**PA3301 (Serine aminopeptidase S33 domain-containing protein), Pseudomonas aeruginosa**

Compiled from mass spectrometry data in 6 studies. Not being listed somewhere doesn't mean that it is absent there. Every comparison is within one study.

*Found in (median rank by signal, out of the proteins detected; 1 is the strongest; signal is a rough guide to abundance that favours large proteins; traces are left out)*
• cultured cells (Pseudomonas aeruginosa with Pseudomonas phage WCHPA-P1); rank 1100 of 3400 (1 study)
• cultured cells; rank 1900 of 3800 (4 studies, 1500 to 2200)
• cultured cells (Pseudomonas aeruginosa with Pseudomonas phage phiKZ); rank 2200 of 3300 (1 study)

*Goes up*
• carbenicillin (4 h) vs untreated 4 h control, in Pseudomonas aeruginosa clinical isolate LESB58 grown in cation-adjusted Mueller-Hinton broth: 2.1x (n=4)

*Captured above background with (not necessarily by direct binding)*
• 20 µM D3 probe enrichment vs DMSO, in streptavidin enrichments of D3 probe-labelled proteins from Pseudomonas aeruginosa PAO1 cells: 2.3x (n=4)
• 50 µM D3 probe enrichment vs DMSO, in streptavidin enrichments of D3 probe-labelled proteins from Pseudomonas aeruginosa PAO1 cells: 4.1x (n=4)
• 100 µM D3 probe enrichment vs DMSO, in streptavidin enrichments of D3 probe-labelled proteins from Pseudomonas aeruginosa PAO1 cells: 6x (n=4)
• 10 µM D3 probe enrichment vs DMSO, in streptavidin enrichments of D3 probe-labelled proteins from Pseudomonas aeruginosa PAO1 cells: 11x (n=4)